# Mus musculus Mrpl39 Large ribosomal subunit protein mL39 (entries 1 to 165 of 330)

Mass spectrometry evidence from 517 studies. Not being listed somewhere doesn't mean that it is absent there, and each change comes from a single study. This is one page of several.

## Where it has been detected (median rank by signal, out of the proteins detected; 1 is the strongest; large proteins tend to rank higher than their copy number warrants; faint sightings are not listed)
- cortico-hippocampal neurons | rank 460 of 3800 (1 study)
- T-cell blasts | rank 560 of 4100 (1 study)
- J774A.1 cells | rank 1000 of 5900 (1 study)
- NSC-34 cells | rank 1000 of 6300 (1 study)
- colon epithelium (Mus musculus with Citrobacter rodentium) | rank 1100 of 6300 (1 study)
- N9 microglia | rank 1200 of 6300 (1 study)
- heart left ventricle | rank 1100 of 4200 (5 studies, 420 to 1600)
- E0771 cells | rank 1300 of 6000 (1 study)
- activated CD4+ T cells | rank 1100 of 4600 (2 studies, 940 to 1300)
- cancer-associated fibroblasts | rank 1200 of 5500 (1 study)
- cardiomyocytes | rank 1000 of 3900 (2 studies, 780 to 1300)
- Y1 cells | rank 1100 of 3400 (1 study)
- brown adipose tissue | rank 1200 of 4300 (11 studies, middle half 1000 to 1400)
- pericytes | rank 1300 of 5000 (1 study)
- left ventricle | rank 1300 of 4700 (6 studies, 740 to 1500)
- Neuro-2a cells | rank 1600 of 6900 (3 studies, 1000 to 2100)
- right ventricle | rank 1300 of 4800 (4 studies, 1300 to 1400)
- kidney medullary cells | rank 1200 of 4200 (1 study)
- mini-oocytes | rank 1500 of 6000 (1 study)
- intestinal epithelial cells | rank 1700 of 7300 (1 study)
- intestinal organoids | rank 1400 of 5300 (2 studies)
- LM3 cells | rank 1500 of 5800 (1 study)
- B16-F10 cells | rank 1700 of 7400 (1 study)
- neuroblastoma tumor | rank 1800 of 8200 (2 studies, 1500 to 2200)
- mIMCD-3 cells | rank 1500 of 5100 (2 studies, 1400 to 1500)
- astrocytes | rank 1800 of 6800 (2 studies, 1500 to 2000)
- skeletal muscle fibers | rank 920 of 1800 (1 study)
- large intestine | rank 1800 of 7300 (1 study)
- primary myoblasts | rank 1500 of 5000 (2 studies, 1400 to 1700)
- somites | rank 1900 of 7500 (1 study)
- cultured hippocampal neurons | rank 1400 of 4400 (1 study)
- fetal liver HSPCs | rank 1300 of 3800 (1 study)
- Th17 cells | rank 1500 of 4600 (2 studies, 1200 to 1700)
- hepatocytes | rank 1500 of 4900 (4 studies, 960 to 1800)
- anterior presomitic mesoderm | rank 1900 of 7500 (1 study)
- hepatoma cells | rank 2100 of 8600 (1 study)
- immortalized macrophages | rank 1300 of 3400 (2 studies, 690 to 1900)
- proximal colon | rank 1700 of 5900 (1 study)
- hematopoietic progenitor cells | rank 1800 of 6600 (1 study)
- left atrium | rank 1600 of 5300 (2 studies)
- LLC cells | rank 1700 of 5500 (1 study)
- posterior presomitic mesoderm | rank 2000 of 7400 (1 study)
- B16 cells | rank 1700 of 5600 (1 study)
- muscle satellite cells | rank 1200 of 2700 (1 study)
- heart | rank 1400 of 3700 (31 studies, middle half 1300 to 1600)
- muscle-tendon junction | rank 1300 of 3400 (1 study)
- head | rank 1800 of 5800 (1 study)
- lung adenocarcinoma cells | rank 1700 of 5500 (1 study)
- colon epithelial cells | rank 1600 of 4700 (5 studies, 1100 to 3100)
- retinal progenitor cells | rank 1600 of 4700 (1 study)
- pancreatic cancer organoids | rank 1700 of 5100 (1 study)
- jejunum | rank 2000 of 6700 (2 studies, 1700 to 2300)
- NIH-3T3 cells | rank 1700 of 4900 (7 studies, 1300 to 3600)
- cortical cultures | rank 1600 of 4200 (1 study)
- distal colon | rank 1900 of 6000 (1 study)
- ileum | rank 1900 of 6100 (1 study)
- IMG microglial cells | rank 2100 of 7700 (2 studies, 2100 to 2200)
- right atrium | rank 1800 of 5500 (2 studies, 1700 to 1900)
- C2C12 myotubes | rank 1800 of 5300 (2 studies, 1200 to 2400)
- gastric epithelial cells | rank 1600 of 4400 (1 study)
- small intestine epithelium | rank 1600 of 4200 (2 studies)
- C2C12 cells | rank 1900 of 6100 (2 studies, 1900 to 2000)
- preCFU-E bone marrow progenitors | rank 1700 of 4400 (1 study)
- CD8+ T cells | rank 2100 of 6700 (11 studies, middle half 1900 to 2900)
- Hoxb8 progenitor cells | rank 1800 of 4800 (1 study)
- cortical astrocytes | rank 2100 of 6500 (1 study)
- cardiac outflow tract | rank 2000 of 6200 (1 study)
- iKras PDAC cells | rank 1900 of 5100 (1 study)
- kidney tubules | rank 2000 of 6100 (2 studies, 1500 to 2500)
- activated splenocytes | rank 1900 of 5000 (1 study)
- RAW264.7 cells | rank 1900 of 5300 (3 studies, 1100 to 2000)
- KP-1 cells | rank 1600 of 3600 (1 study)
- soleus muscle | rank 1800 of 4800 (5 studies, 1500 to 2200)
- adipose tissue | rank 2100 of 6500 (1 study)
- BMA3.1A7 cells | rank 2000 of 5500 (1 study)
- blood progenitor cells | rank 2400 of 8300 (1 study)
- dentate gyrus | rank 1800 of 4700 (1 study)
- MH22a cells | rank 2100 of 6300 (1 study)
- small cell lung cancer cells | rank 2000 of 5700 (1 study)
- diaphragm | rank 2100 of 6100 (1 study)
- immortalized bone marrow-derived macrophages | rank 1800 of 4400 (5 studies, 880 to 2700)
- T cells | rank 2100 of 6100 (3 studies, 1700 to 3300)
- small intestine | rank 2100 of 6000 (2 studies, 1800 to 2500)
- fibroblasts | rank 2200 of 6400 (2 studies, 1800 to 2700)
- CD4+ T cells | rank 2300 of 7100 (7 studies, 1900 to 2900)
- kidney | rank 2100 of 5500 (22 studies, middle half 1700 to 2400)
- tibialis anterior muscle | rank 1500 of 3000 (1 study)
- embryo | rank 2100 of 5700 (1 study)
- cortical cultures (Mus musculus with Human alphaherpesvirus 1) | rank 1800 of 4100 (1 study)
- reprogrammed hepatocytes | rank 1800 of 3800 (1 study)
- BV-2 cells | rank 2200 of 6200 (3 studies, 1400 to 2400)
- hippocampal neurons | rank 2400 of 7300 (2 studies, 1600 to 3300)
- AML12 cells | rank 2200 of 5800 (2 studies)
- activated B cells | rank 2500 of 7800 (2 studies, 2500 to 2600)
- liver | rank 2100 of 5100 (73 studies, middle half 1800 to 2300)
- colon | rank 2300 of 6100 (6 studies, 1700 to 3500)
- cytotoxic T cells | rank 2400 of 6600 (5 studies, 2000 to 2800)
- naive CD4+ T cells | rank 1900 of 4200 (2 studies)
- colon (Mus musculus with Citrobacter rodentium) | rank 2000 of 4700 (1 study)
- gastruloids | rank 2100 of 5000 (1 study)
- bEnd.3 cells | rank 2100 of 5300 (2 studies, 2000 to 2200)
- spermatogonia | rank 2300 of 5900 (2 studies, 2200 to 2300)
- KPK cells | rank 1800 of 3700 (1 study)
- spinal cord stem cell cultures | rank 2100 of 4900 (1 study)
- heart infarct border zone | rank 1600 of 2900 (1 study)
- pancreatic cancer cells | rank 2500 of 7100 (1 study)
- gonadal adipose tissue | rank 2400 of 6400 (1 study)
- primary hepatocytes | rank 2100 of 4900 (2 studies, 1900 to 2300)
- primary neurons | rank 2900 of 9200 (1 study)
- brain endothelial cells | rank 2600 of 7200 (1 study)
- blastocyst | rank 2000 of 4400 (3 studies, 1600 to 2200)
- embryonic stem cells | rank 2200 of 5000 (24 studies, middle half 1900 to 2400)
- Th2 cells | rank 2600 of 7200 (2 studies, 2000 to 3300)
- lymph node T cells | rank 2600 of 7000 (1 study)
- CGR8 cells | rank 2400 of 6000 (1 study)
- skeletal muscle | rank 1900 of 3800 (9 studies, middle half 1600 to 2100)
- thymus | rank 2800 of 7800 (3 studies, 1800 to 3300)
- cortical neurons | rank 2400 of 5800 (6 studies, 1200 to 3300)
- cortical neurons (Mus musculus with West Nile virus) | rank 2200 of 4800 (1 study)
- spleen B cells | rank 2500 of 5900 (2 studies, 2400 to 2500)
- embryonic fibroblasts | rank 2600 of 6400 (20 studies, middle half 2300 to 2800)
- cardiac endothelial cells | rank 1500 of 2100 (1 study)
- cerebellum | rank 2600 of 6600 (5 studies, 2200 to 3800)
- thalamus | rank 3100 of 8800 (1 study)
- Hoxb8-derived macrophages | rank 2400 of 5100 (2 studies, 1800 to 2900)
- preMegE bone marrow progenitors | rank 2100 of 4200 (1 study)
- neural stem cells | rank 2100 of 4000 (3 studies, 1400 to 2500)
- pluripotent stem cells | rank 2800 of 7000 (1 study)
- spermatocytes | rank 2800 of 7000 (1 study)
- GT1-7 cells | rank 2000 of 3700 (1 study)
- cerebral cortex | rank 2800 of 6900 (6 studies, 2100 to 3600)
- Hoxb8-FL cells | rank 1700 of 2600 (1 study)
- lung fibroblasts | rank 2800 of 7100 (1 study)
- Pfa1 cells | rank 2100 of 4100 (1 study)
- round spermatids | rank 2800 of 7000 (1 study)
- muscle | rank 2000 of 3500 (2 studies)
- osteoclasts | rank 2000 of 3400 (1 study)
- bone marrow inflammatory monocytes | rank 2800 of 6700 (1 study)
- spleen | rank 3000 of 7500 (9 studies, middle half 2100 to 3600)
- quadriceps muscle | rank 2200 of 4200 (2 studies, 2000 to 2500)
- B cells | rank 2900 of 6800 (2 studies, 2800 to 2900)
- bone marrow-derived macrophages | rank 2800 of 6300 (6 studies, 2400 to 3200)
- cultured microglia | rank 3000 of 7000 (1 study)
- podocytes | rank 3000 of 7400 (1 study)
- hippocampus | rank 2700 of 6000 (17 studies, middle half 2500 to 2900)
- Hepa 1-6 cells | rank 2800 of 6100 (2 studies, 1700 to 3800)
- liver-recruited macrophages | rank 2400 of 4600 (1 study)
- tenocytes | rank 2800 of 6200 (1 study)
- Ba/F3 cells | rank 2600 of 5300 (2 studies, 2500 to 2700)
- subcutaneous white adipose tissue | rank 2800 of 6100 (3 studies, 2300 to 4000)
- subcutaneous adipose tissue | rank 3300 of 8700 (1 study)
- full-grown oocytes | rank 2300 of 4200 (1 study)
- MutuDC cells | rank 2900 of 6400 (1 study)
- stomach | rank 3200 of 7700 (3 studies, 2400 to 3900)
- splenic red pulp macrophages | rank 2900 of 6400 (1 study)
- lymph node fibroblastic reticular cells | rank 1900 of 2800 (1 study)
- testis | rank 3000 of 6600 (6 studies, 79 to 3500)
- ML-1 cells | rank 3100 of 7000 (1 study)
- submandibular gland | rank 2300 of 3900 (1 study)
- dorsal root ganglion | rank 3500 of 8800 (2 studies)
- brain | rank 2900 of 6000 (25 studies, middle half 2600 to 3600)
- embryo head | rank 3200 of 7400 (1 study)
- macrophages | rank 2800 of 5500 (2 studies)
- CLU177 cells | rank 2400 of 4100 (1 study)
- forebrain | rank 3300 of 7600 (1 study)